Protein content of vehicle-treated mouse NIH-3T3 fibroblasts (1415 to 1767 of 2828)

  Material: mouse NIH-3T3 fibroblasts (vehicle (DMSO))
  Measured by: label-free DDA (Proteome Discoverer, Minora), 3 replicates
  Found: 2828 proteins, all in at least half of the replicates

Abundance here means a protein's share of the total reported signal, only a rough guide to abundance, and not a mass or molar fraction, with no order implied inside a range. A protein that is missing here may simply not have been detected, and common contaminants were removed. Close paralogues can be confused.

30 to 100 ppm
  Abcf3 [Q8K268]
  Acaa1a [Q921H8]
  Acaa2 [Q8BWT1]
  Acad9 [Q8JZN5]
  Acap2 [Q6ZQK5]
  Acsl3 [Q9CZW4]
  Adh7 [Q64437]
  Adrm1 [Q9JKV1]
  Ak3 [Q9WTP7]
  Ak4 [Q9WUR9]
  Akap8 [Q9DBR0]
  Akt1s1 [Q9D1F4]
  Aldh3a2 [P47740]
  Anxa11 [P97384]
  Ap1b1 [O35643]
  Ap1s1 [P61967]
  Ap2a2 [P17427]
  Ap3d1 [O54774]
  Apip [Q9WVQ5]
  Appl2 [Q8K3G9]
  Arhgap17 [Q3UIA2]
  Arl8b [Q9CQW2]
  Arpin [Q9D0A3]
  Asap2 [Q7SIG6]
  Atad1 [Q9D5T0]
  Atg3 [Q9CPX6]
  Atl3 [Q91YH5]
  Atp5f1e [P56382]
  Atp6v0d1 [P51863]
  Blmh [Q8R016]
  Bola1 [Q9D8S9]
  Cda [P56389]
  Cdc42bpb [Q7TT50]
  Chtop [Q9CY57]
  Clpp [O88696]
  Coasy [Q9DBL7]
  Col6a2 [Q02788]
  Cops7a [Q9CZ04]
  Cpsf7 [Q8BTV2]
  Creld2 [Q9CYA0]
  Crk [Q64010]
  Csnk2a2 [O54833]
  Cst3 [P21460]
  Cstf2 [Q8BIQ5]
  Ctnnb1 [Q02248]
  Ctnnbl1 [Q9CWL8]
  Ctps2 [P70303]
  Cul3 [Q9JLV5]
  Cuta [Q9CQ89]
  Cwc15 [Q9JHS9]
  Cyb5a [P56395]
  Ddx24 [Q9ESV0]
  Dhrs1 [Q99L04]
  Dhrs9 [Q58NB6]
  Diaph1 [O08808]
  Dohh [Q99LN9]
  Dr1 [Q91WV0]
  Drg2 [Q9QXB9]
  Dus3l [Q91XI1]
  Dync1li1 [Q8R1Q8]
  Edf1 [Q9JMG1]
  Eif2b4 [Q61749]
  Eif2b5 [Q8CHW4]
  Esyt2 [Q3TZZ7]
  Ethe1 [Q9DCM0]
  Faf2 [Q3TDN2]
  Fam114a1 [Q9D281]
  Fam136a [Q9CR98]
  Fam50a [Q9WV03]
  Fkbp8 [O35465]
  Flot1 [O08917]
  Fyco1 [Q8VDC1]
  Galnt2 [Q6PB93]
  Gchfr [P99025]
  Gigyf2 [Q6Y7W8]
  Glmp [Q9JHJ3]
  Glyr1 [Q922P9]
  Gnai2 [P08752]
  Gns [Q8BFR4]
  Golga2 [Q921M4]
  Gorasp2 [Q99JX3]
  Gsk3b [Q9WV60]
  Gtf2f1 [Q3THK3]
  Gtpbp4 [Q99ME9]
  H2-L [P01897]
  H2bc18 [Q64525]
  H3c2 [P84228]
  Hars1 [Q61035]
  Hmgn2 [P09602]
  Hmox1 [P14901]
  Hook3 [Q8BUK6]
  Ifi30 [Q9ESY9]
  Ikbkb [O88351]
  Irf2bp2 [E9Q1P8]
  Klc1 [O88447]
  Kyat3 [Q71RI9]
  Lin7c [O88952]
  Lnpep [Q8C129]
  Lnpk [Q7TQ95]
  Lrpap1 [P55302]
  Lrrc47 [Q505F5]
  Lrrfip2 [Q91WK0]
  Lsm3 [P62311]
  Lsm7 [Q9CQQ8]
  Macf1 [Q9QXZ0]
  Map1s [Q8C052]
  Mcrip1 [Q3UGS4]
  Mcub [Q810S1]
  Mesd [Q9ERE7]
  Mfap1b [C0HKD9]
  Mlec [Q6ZQI3]
  Mpp1 [P70290]
  Mrpl18 [Q9CQL5]
  Mrpl46 [Q9EQI8]
  Mrps22 [Q9CXW2]
  Mrps35 [Q8BJZ4]
  Mtco2 [P00405]
  Mycbp [Q9EQS3]
  Myh11 [O08638]
  Nab2 [Q61127]
  Ncapd2 [Q8K2Z4]
  Ndufs1 [Q91VD9]
  Nelfe [P19426]
  Nemf [Q8CCP0]
  Nenf [Q9CQ45]
  Nfic [P70255]
  Nfkb1 [P25799]
  Nherf1 [P70441]
  Nid1 [P10493]
  Nob1 [Q8BW10]
  Nop10 [Q9CQS2]
  Nploc4 [P60670]
  Nr3c1 [P06537]
  Nrdc [Q8BHG1]
  Nubp2 [Q9R061]
  Pacs2 [Q3V3Q7]
  Pc [Q05920]
  Pdcd4 [Q61823]
  Pdhx [Q8BKZ9]
  Pdlim7 [Q3TJD7]
  Pepd [Q11136]
  Pfdn6 [Q03958]
  Picalm [Q7M6Y3]
  Pitrm1 [Q8K411]
  Pmpcb [Q9CXT8]
  Pold3 [Q9EQ28]
  Poldip3 [Q8BG81]
  Ppa2 [Q91VM9]
  Ppp1cc [P63087]
  Ppp1r7 [Q3UM45]
  Ppp4c [P97470]
  Ppp4r1 [Q8K2V1]
  Ppp4r2 [Q0VGB7]
  Ppp5c [Q60676]
  Prkaca [P05132]
  Prkar2a [P12367]
  Prkar2b [P31324]
  Prmt5 [Q8CIG8]
  Psmb3 [Q9R1P1]
  Psmf1 [Q8BHL8]
  Ptpn11 [P35235]
  Purb [O35295]
  Pym1 [Q8CHP5]
  Rab18 [P35293]
  Rab3gap2 [Q8BMG7]
  Ranbp3 [Q9CT10]
  Rbbp9 [O88851]
  Rbx1 [P62878]
  Rfc4 [Q99J62]
  Rfc5 [Q9D0F6]
  Rhog [P84096]
  Rpa3 [Q9CQ71]
  Rpf2 [Q9JJ80]
  Rsu1 [Q01730]
  Sacm1l [Q9EP69]
  Sco2 [Q8VCL2]
  Sdcbp [O08992]
  Sdf2l1 [Q9ESP1]
  Sec23a [Q01405]
  Sec23b [Q9D662]
  Septin8 [Q8CHH9]
  Sf3b5 [Q923D4]
  Sh3bgrl [Q9JJU8]
  Sh3glb1 [Q9JK48]
  Slc16a1 [P53986]
  Slc1a5 [P51912]
  Slc25a12 [Q8BH59]
  Slc25a24 [Q8BMD8]
  Slc44a1 [Q6X893]
  Slirp [Q9D8T7]
  Smap1 [Q91VZ6]
  Smap2 [Q7TN29]
  Smarcb1 [Q9Z0H3]
  Smarcc1 [P97496]
  Smyd5 [Q3TYX3]
  Snap29 [Q9ERB0]
  Spag7 [Q7TNE3]
  Spart [Q8R1X6]
  Srp14 [P16254]
  Srprb [P47758]
  Srrm1 [Q52KI8]
  Srsf4 [Q8VE97]
  Stau1 [Q9Z108]
  Sucla2 [Q9Z2I9]
  Sun1 [Q9D666]
  Supt5h [O55201]
  Swap70 [Q6A028]
  Syne2 [Q6ZWQ0]
  Tbcc [Q8VCN9]
  Tbcd [Q8BYA0]
  Timm13 [P62075]
  Tmed5 [Q9CXE7]
  Tor1aip1 [Q921T2]
  Trmt112 [Q9DCG9]
  Tsr1 [Q5SWD9]
  Tubg1 [P83887]
  Txn2 [P97493]
  Uba3 [Q8C878]
  Ube2o [Q6ZPJ3]
  Ubtf [P25976]
  Usp15 [Q8R5H1]
  Usp7 [Q6A4J8]
  Vdac3 [Q60931]
  Vps26a [P40336]
  Vps29 [Q9QZ88]
  Vti1b [O88384]
  Wbp2 [P97765]
  Wdr46 [Q9Z0H1]
  Wipf1 [Q8K1I7]
  Xpo5 [Q924C1]
  Ythdf3 [Q8BYK6]
  Zc2hc1a [Q8BJH1]
  Zc3h15 [Q3TIV5]
  Zc3h18 [Q0P678]
  Zfr [O88532]
  Zmpste24 [Q80W54]
  Znf622 [Q91VY9]
  Zranb2 [Q9R020]

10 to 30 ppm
  2310022B05Rik [Q8C3W1]
  Abhd14b [Q8VCR7]
  Adnp [Q9Z103]
  Anln [Q8K298]
  Arpc5 [Q9CPW4]
  Arpp19 [P56212]
  Asph [Q8BSY0]
  Atrx [Q61687]
  B2m [P01887]
  Bysl [O54825]
  Cbx1 [P83917]
  Ccdc91 [Q9D8L5]
  Cd2bp2 [Q9CWK3]
  Cd9 [P40240]
  Celf2 [Q9Z0H4]
  Cers2 [Q924Z4]
  Chmp5 [Q9D7S9]
  Comt [O88587]
  Copg2 [Q9QXK3]
  Cpsf6 [Q6NVF9]
  Dcakd [Q8BHC4]
  Ddx46 [Q569Z5]
  Dpf2 [Q61103]
  Eif1ax [Q8BMJ3]
  Ero1a [Q8R180]
  Etf1 [Q8BWY3]
  Exosc5 [Q9CRA8]
  Faf1 [P54731]
  Glb1 [P23780]
  Gpt2 [Q8BGT5]
  H2bc12 [Q8CGP1]
  Hectd1 [Q69ZR2]
  Hpf1 [Q8CFE2]
  Hs1bp3 [Q3TC93]
  Irf3 [P70671]
  Itpr3 [P70227]
  Krr1 [Q8BGA5]
  Lclat1 [Q3UN02]
  Lin54 [Q571G4]
  Man2a1 [P27046]
  Mrps34 [Q9JIK9]
  Mrto4 [Q9D0I8]
  Msi2 [Q920Q6]
  Msto1 [Q2YDW2]
  Mtch2 [Q791V5]
  Mycbp2 [Q7TPH6]
  Ndufv2 [Q9D6J6]
  Nfix [P70257]
  Nhlrc2 [Q8BZW8]
  Nol10 [Q5RJG1]
  Nomo1 [Q6GQT9]
  Nop16 [Q9CPT5]
  Nsdhl [Q9R1J0]
  Nt5c3a [Q9D020]
  Nudcd2 [Q9CQ48]
  Nudcd3 [Q8R1N4]
  Pbdc1 [Q9D0B6]
  Pcm1 [Q9R0L6]
  Pdcd6 [P12815]
  Pdxdc1 [Q99K01]
  Pdxk [Q8K183]
  Pea15 [Q62048]
  Phf23 [Q8BSN5]
  Plrg1 [Q922V4]
  Pnkp [Q9JLV6]
  Pnpt1 [Q8K1R3]
  Polr2b [Q8CFI7]
  Ppme1 [Q8BVQ5]
  Prmt1 [Q9JIF0]
  Prpf4 [Q9DAW6]
  Prune1 [Q8BIW1]
  Psmg1 [Q9JK23]
  Rab35 [Q6PHN9]
  Rab5a [Q9CQD1]
  Rabep2 [Q91WG2]
  Rbm42 [Q91V81]
  Rbpms [Q9WVB0]
  Rictor [Q6QI06]
  Rin1 [Q921Q7]
  Riok2 [Q9CQS5]
  Rpl22l1 [Q9D7S7]
  Rps6ka4 [Q9Z2B9]
  Scd2 [P13011]
  Scfd1 [Q8BRF7]
  Scyl1 [Q9EQC5]
  Sec62 [Q8BU14]
  Seh1l [Q8R2U0]
  Sel1l [Q9Z2G6]
  Septin10 [Q8C650]
  Sh3gl1 [Q62419]
  Smarce1 [O54941]
  Sod1 [P08228]
  Ssrp1 [Q08943]
  Sumf2 [Q8BPG6]
  Tax1bp3 [Q9DBG9]
  Tfe3 [Q64092]
  Thbd [P15306]
  Tmtc3 [Q8BRH0]
  Trmt5 [Q9D0C4]
  U2af1l4 [Q8BGJ9]
  Ubl4a [P21126]
  Ubqln1 [Q8R317]
  Ubqln2 [Q9QZM0]
  Ufc1 [Q9CR09]
  Ufd1 [P70362]
  Uqcrfs1 [Q9CR68]
  Usp9x [P70398]
  Vps28 [Q9D1C8]
  Vps37b [Q8R0J7]
  Vrk1 [Q80X41]
  Wasl [Q91YD9]
  Wdr43 [Q6ZQL4]
  Wdr5 [P61965]
  Xrcc5 [P27641]
  Yars2 [Q8BYL4]